**Nucleoside diphosphate kinase, mitochondrial (NME4), Homo sapiens [O00746] (entries 1 to 159 of 319)**

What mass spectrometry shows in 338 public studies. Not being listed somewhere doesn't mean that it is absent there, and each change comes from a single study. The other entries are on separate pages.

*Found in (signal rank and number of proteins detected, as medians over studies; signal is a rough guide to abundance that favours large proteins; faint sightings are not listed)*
- femoral artery; no. 170 of 3600 (1 study)
- placenta barrier model; no. 740 of 7000 (1 study)
- iPSC-derived cardioids; no. 680 of 4600 (1 study)
- LGG275 astrocytoma cells; no. 1100 of 5300 (1 study)
- QBI-293 cells; no. 1400 of 7000 (1 study)
- MD55A3 cells; no. 1500 of 7700 (1 study)
- iPSC-derived podocytes; no. 990 of 3400 (1 study)
- OVCAR-8 cells; no. 1400 of 6000 (3 studies, 1200 to 3800)
- NCI-H838 cells; no. 1000 of 3100 (1 study)
- lentoid bodies; no. 1700 of 8700 (1 study)
- IMR-90 cells; no. 1600 of 7500 (1 study)
- A2780 cells; no. 1600 of 7300 (3 studies, 1600 to 3300)
- SK-N-SH cells; no. 1100 of 3300 (1 study)
- brainstem organoids; no. 1100 of 3000 (1 study)
- cancer cell lines; no. 1800 of 7300 (1 study)
- NT2 cells; no. 1700 of 6100 (2 studies, 1300 to 2000)
- SK-N-SH cells (Homo sapiens with Japanese encephalitis virus); no. 1200 of 3200 (1 study)
- Flp-In T-REx 293 cells; no. 2000 of 8300 (1 study)
- iPSC-derived dopaminergic neurons; no. 2100 of 8800 (1 study)
- prostate cancer organoids; no. 1900 of 7100 (1 study)
- iPSC-derived cardiac cells; no. 1900 of 6800 (1 study)
- SK-N-SH cells (Homo sapiens with West Nile virus); no. 1300 of 3200 (1 study)
- temporal artery; no. 1500 of 4200 (1 study)
- OV231 cells; no. 2000 of 7200 (1 study)
- occipital artery; no. 1500 of 4200 (1 study)
- induced pluripotent stem cells; no. 2100 of 7800 (14 studies, middle half 1500 to 2800)
- SH-SY5Y cells; no. 2100 of 7300 (14 studies, middle half 1600 to 2600)
- 293T cells; no. 2200 of 7600 (1 study)
- NLF cells; no. 1500 of 3600 (1 study)
- diffuse intrinsic pontine glioma cells; no. 1400 of 3300 (1 study)
- 293T cells (Homo sapiens with Severe acute respiratory syndrome coronavirus 2); no. 2200 of 7600 (1 study)
- EA.hy926 cells; no. 2200 of 7900 (2 studies, 2200 to 2300)
- double-positive cells; no. 1900 of 5800 (1 study)
- A549 cells (Homo sapiens with Influenza A virus); no. 2200 of 7100 (4 studies, 1600 to 2500)
- pancreatic cancer cells; no. 1800 of 5100 (2 studies, 720 to 3000)
- hESC-derived organoids; no. 2200 of 7200 (1 study)
- TT cells; no. 2300 of 8100 (1 study)
- neurons; no. 2000 of 5800 (1 study)
- HEK293A cells; no. 1800 of 4400 (1 study)
- NBL-S cells; no. 1700 of 3900 (1 study)
- iPSC-derived cardiomyocyte differentiation culture; no. 1800 of 4400 (1 study)
- differentiated neural progenitor cells; no. 2100 of 5900 (1 study)
- MO3.13 cells; no. 1100 of 1600 (1 study)
- patient-derived tumoroids; no. 2300 of 6600 (1 study)
- HEK293 cells; no. 2400 of 6900 (24 studies, middle half 1800 to 3500)
- SU-DIPGXIII cells; no. 1500 of 2600 (1 study)
- A549-ACE2 cells (Homo sapiens with Severe acute respiratory syndrome-related coronavirus); no. 2200 of 5700 (1 study)
- neural stem cells; no. 2700 of 8400 (2 studies, 2200 to 3300)
- umbilical vein endothelial cells; no. 2200 of 5600 (2 studies, 940 to 3500)
- A549 cells (Homo sapiens with Human adenovirus C serotype 5); no. 2200 of 5600 (1 study)
- AML cells; no. 2500 of 6600 (1 study)
- RD cells; no. 2700 of 7700 (2 studies, 2000 to 3400)
- neural stem cell spheroids; no. 1600 of 2600 (1 study)
- A549 cells (Homo sapiens with Severe acute respiratory syndrome coronavirus 2); no. 1700 of 2900 (1 study)
- cerebral organoids; no. 2600 of 6800 (5 studies, 1700 to 4900)
- HAP1 cells; no. 2700 of 7100 (9 studies, middle half 2400 to 3600)
- T-REx-293 cells; no. 2700 of 7100 (2 studies, 2400 to 3000)
- vertebra bone marrow; no. 2400 of 5400 (1 study)
- stem cell-derived cerebral organoids; no. 2400 of 5600 (1 study)
- pelvis; no. 2400 of 5400 (1 study)
- SK-N-BE(2) cells; no. 2700 of 6800 (2 studies, 2100 to 3200)
- HEK293T cells (Homo sapiens with Severe acute respiratory syndrome coronavirus 2); no. 2300 of 5200 (1 study)
- brain organoids (Homo sapiens with Oropouche virus); no. 2400 of 5200 (1 study)
- Huh1 cells; no. 2500 of 5900 (2 studies, 2000 to 3000)
- neural progenitor cells; no. 2800 of 7300 (3 studies, 2200 to 4800)
- BE(2)-C cells; no. 2400 of 5400 (2 studies, 2300 to 2600)
- OMM2.3 cells; no. 1900 of 3300 (1 study)
- A549-ACE2 cells; no. 2600 of 6000 (2 studies, 2200 to 3000)
- mobilized peripheral blood CD34+ cells; no. 3000 of 8300 (1 study)
- Merkel cell carcinoma xenograft tumor (Homo sapiens with Mus musculus); no. 3500 of 11000 (1 study)
- cardiac organoids; no. 2500 of 5200 (2 studies, 2100 to 2900)
- blastocyst; no. 2600 of 5800 (1 study)
- SK-N-SH cells (Homo sapiens with Severe acute respiratory syndrome coronavirus 2); no. 2300 of 4600 (1 study)
- SK-N-BE(2)-C cells; no. 2400 of 4700 (1 study)
- cultured adipocytes; no. 2700 of 6000 (1 study)
- HEK293 Flp-In cells; no. 3200 of 8400 (1 study)
- iPSC-derived astrocytes (Homo sapiens with JC polyomavirus); no. 3100 of 7600 (1 study)
- HFFF2 cells; no. 2900 of 6700 (1 study)
- 451Lu cells; no. 2300 of 4000 (1 study)
- MCF10A cells; no. 3300 of 8400 (2 studies, 550 to 6000)
- iPSC-derived cardiomyocytes; no. 2900 of 6400 (4 studies, 2000 to 4000)
- OE33 cells; no. 2700 of 5500 (1 study)
- astrocytes; no. 2700 of 5600 (1 study)
- limbal epithelial stem cells; no. 2300 of 4100 (1 study)
- H9 embryonic stem cells; no. 2500 of 4600 (1 study)
- induced neurons; no. 3200 of 7600 (3 studies, 1100 to 3400)
- IMR-32 cells; no. 2100 of 3200 (1 study)
- A549 cells; no. 3000 of 6400 (22 studies, middle half 1900 to 3300)
- telencephalic organoids; no. 2900 of 5900 (1 study)
- SW620 cells; no. 3100 of 6800 (1 study)
- lung microvascular endothelial cells; no. 2500 of 4600 (1 study)
- aortic smooth muscle cells; no. 2700 of 5300 (1 study)
- skull; no. 2500 of 4200 (2 studies, 1900 to 3100)
- HEK293T cells; no. 3100 of 6400 (25 studies, middle half 2600 to 3500)
- Flp-In 293 cells; no. 3400 of 7700 (1 study)
- pelvis bone marrow; no. 2800 of 5500 (1 study)
- astrocytes (Homo sapiens with Human immunodeficiency virus 1 with Severe acute respiratory syndrome coronavirus 2); no. 2900 of 5600 (1 study)
- astrocytes (Homo sapiens with Severe acute respiratory syndrome coronavirus 2); no. 2900 of 5600 (1 study)
- iPSC-derived endothelial cells; no. 3200 of 6700 (1 study)
- A549-ACE2 cells (Homo sapiens with Severe acute respiratory syndrome coronavirus 2); no. 3000 of 5700 (3 studies, 2000 to 3400)
- A673 cells; no. 3200 of 6300 (1 study)
- NCI-H2030 cells; no. 3000 of 5600 (2 studies, 2900 to 3100)
- A549 cells (Homo sapiens with Influenza B virus); no. 2900 of 5300 (1 study)
- Jurkat cells; no. 3300 of 6700 (8 studies, middle half 3200 to 4000)
- embryonic stem cells; no. 3400 of 7100 (6 studies, 1200 to 4600)
- Huh7 cells (Homo sapiens with Severe acute respiratory syndrome coronavirus 2); no. 3600 of 7600 (1 study)
- platelets; no. 2400 of 3600 (2 studies, 2100 to 2800)
- breast tumor; no. 3400 of 6700 (1 study)
- BJ-5ta cells; no. 3300 of 6400 (1 study)
- Mast97 cells; no. 3900 of 8700 (1 study)
- fibroblasts (Homo sapiens with Human betaherpesvirus 5); no. 3500 of 6900 (1 study)
- Huh7 xenograft tumor (Homo sapiens with Mus musculus); no. 2800 of 4400 (1 study)
- D283 Med cells; no. 4100 of 9600 (1 study)
- induced hepatocytes; no. 3200 of 5900 (1 study)
- A1847 cells; no. 2800 of 4400 (1 study)
- Huh7 cells (Homo sapiens with MERS coronavirus); no. 3600 of 6900 (1 study)
- MUTZ-3 cells; no. 2800 of 4200 (1 study)
- T-ALL cells; no. 3800 of 7500 (1 study)
- pluripotent stem cell-derived neurons; no. 2800 of 4100 (1 study)
- fibroblasts; no. 3800 of 7200 (2 studies, 3600 to 3900)
- iPSC-derived myoblasts; no. 3400 of 5700 (1 study)
- SK-MEL-28 cells; no. 3700 of 7000 (2 studies, 2000 to 5500)
- OV81.2 cells; no. 3800 of 7200 (1 study)
- MV4-11 cells; no. 3900 of 7400 (1 study)
- Ewing sarcoma xenograft tumors (Homo sapiens with Mus musculus); no. 3400 of 5600 (1 study)
- Huh7 cells; no. 3900 of 7600 (5 studies, 2500 to 7300)
- BT40 cells; no. 3100 of 4600 (1 study)
- iPSC-derived neurons; no. 4100 of 8200 (2 studies, 3500 to 4800)
- proximal tubular epithelial cells; no. 3600 of 6400 (1 study)
- SET-2 cells; no. 3500 of 5900 (1 study)
- BT-549 cells; no. 4000 of 7500 (1 study)
- iPSC-derived astrocytes; no. 3800 of 6800 (4 studies, 2500 to 4500)
- MAST109 cells; no. 4300 of 8700 (1 study)
- N/TERT-1 keratinocytes; no. 3900 of 6900 (1 study)
- PANC-1 cells; no. 4100 of 7800 (3 studies, 3200 to 4200)
- MEL202 R625G-DEG cells; no. 4200 of 7900 (1 study)
- tumor pericytes; no. 3500 of 5600 (1 study)
- HFFF2 cells (Homo sapiens with Human betaherpesvirus 5); no. 3900 of 6800 (1 study)
- H441 cells; no. 4200 of 7700 (2 studies, 3900 to 4500)
- U2OS cells; no. 4500 of 8700 (3 studies, 2900 to 5400)
- hepatic stellate cells; no. 3800 of 6400 (1 study)
- embryoid bodies; no. 4700 of 9500 (1 study)
- pericytes (Homo sapiens with Human immunodeficiency virus 1 with Severe acute respiratory syndrome coronavirus 2); no. 3900 of 6500 (1 study)
- pericytes (Homo sapiens with Severe acute respiratory syndrome coronavirus 2); no. 3900 of 6500 (1 study)
- 22Rv1 cells; no. 3500 of 5100 (1 study)
- BT-474 cells; no. 4400 of 8000 (2 studies, 3400 to 5400)
- liver sinusoidal endothelial cells; no. 4100 of 6800 (1 study)
- cortical organoids; no. 3700 of 5500 (2 studies, 3400 to 3900)
- NB1 cells; no. 4500 of 8300 (2 studies, 4400 to 4600)
- pericytes; no. 4000 of 6500 (1 study)
- ME-1 cells; no. 3800 of 5800 (1 study)
- choroid plexus organoids; no. 4000 of 6300 (1 study)
- Hep3B2.1-7 cells; no. 4100 of 6600 (1 study)
- TIG-3 cells; no. 4200 of 6700 (1 study)
- vertebra; no. 3900 of 5700 (1 study)
- TEX cells; no. 4200 of 6800 (1 study)
- THP-1 cells; no. 4100 of 6200 (2 studies, 4000 to 4100)
- SK-MEL-147 cells; no. 4700 of 8000 (1 study)
- CD34+ hematopoietic stem/progenitor cells; no. 4400 of 7000 (1 study)